== C-type lectin domain-containing protein (clec-150), Caenorhabditis elegans [O44871] ==

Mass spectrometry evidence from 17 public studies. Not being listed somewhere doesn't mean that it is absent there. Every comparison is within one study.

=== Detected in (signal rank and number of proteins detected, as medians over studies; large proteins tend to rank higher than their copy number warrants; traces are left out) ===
  intestine  #750 of 2100 (1 study)
  whole body  #1900 of 5100 (5 studies, 1200 to 3000)
  whole animal  #2200 of 4300 (3 studies, 1200 to 2200)
  gonad  #1900 of 2700 (1 study)
  whole organism  #2500 of 4500 (3 studies, 2200 to 3200)
  larva  #2200 of 3300 (1 study)
  young adult  #2800 of 4900 (1 study)

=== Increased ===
  L3 larvae (exiting dauer) vs dauer larvae [whole daf-2(e1370) mutant Caenorhabditis elegans larvae]: quantified only in L3 larva (n=3)
  added Sip1 vs no added chaperone [soluble fraction of lysate from non-synchronized hsp-17 deletion Caenorhabditis elegans heated at 37 °C]: 1.8× (n=4)

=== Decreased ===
  tent-5(tm3504) mutant vs wild type [whole L4 larvae of Caenorhabditis elegans]: 1.9× (n=8)
  day 15 vs day 1 of adulthood, wild type [whole adult C. elegans worms]: 3.3× (n=4)
  adult day 12 vs adult day 2, both control RNAi [whole adult Caenorhabditis elegans worms fed E. coli HT115]: 3.6× (n=5)
  cisplatin (300 ug/ml, 6 h) vs untreated, in sek-1 mutants [1-day-old adult Caenorhabditis elegans sek-1 mutant worms]: 1.4× (n=4)

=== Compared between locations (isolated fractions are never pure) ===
  gonad vs intestine, single-worm tissue [Caenorhabditis elegans]: 37× lower (n=6)
  gonad vs intestine, tissue pooled from five worms [Caenorhabditis elegans]: 12× lower (n=4)
  gonad vs intestine [Caenorhabditis elegans]: 20× lower (n=3)